== Caecal lipids immediately after 15-minute restraint stress in conventional mice ==

Adult male conventional C57BL/6J mice were restrained in a ventilated 50 mL tube for 15 minutes and culled straight away. They were compared with unstressed mice that had been moved to fresh cages and transported in the same way. Caecal contents were profiled by untargeted reversed-phase LC-MS/MS in positive ion mode, using the late-eluting lipid method.

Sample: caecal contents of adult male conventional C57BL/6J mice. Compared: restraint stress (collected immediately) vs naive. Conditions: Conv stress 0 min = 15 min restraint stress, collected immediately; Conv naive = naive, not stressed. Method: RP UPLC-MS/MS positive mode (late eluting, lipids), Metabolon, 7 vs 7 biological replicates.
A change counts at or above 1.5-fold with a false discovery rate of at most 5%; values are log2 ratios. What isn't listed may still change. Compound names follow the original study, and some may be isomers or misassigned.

Of 130 compounds compared, 3 were higher and 6 lower in “Conv stress 0 min” than in “Conv naive”.

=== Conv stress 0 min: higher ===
name	log2_ratio	same_direction_in
LPE 16:0	+1.5	7/7
PE 16:0/18:2	+1.1	7/7
Solanidine	+0.8	7/7

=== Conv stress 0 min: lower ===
compound	log2_ratio	same_direction_in
Stearoylcholine (tentative)	-2.1	3/3
Oleoylcholine	-1.9	7/7
Linoleoylcholine (tentative)	-1.8	7/7
Palmitoylcholine	-1.5	7/7
DG 18:2_18:3 (tentative)	-1.3	7/7
Linolenoyl ethanolamide	-0.9	7/7

Fatty acyl cholines fall most: stearoyl-, oleoyl-, linoleoyl- and palmitoylcholine drop 2.7- to 4.3-fold. LPE 16:0 and PE 16:0/18:2 rise. Only a handful of lipids are listed as changed and the unstressed animals vary among themselves, so the pattern is best treated as tentative.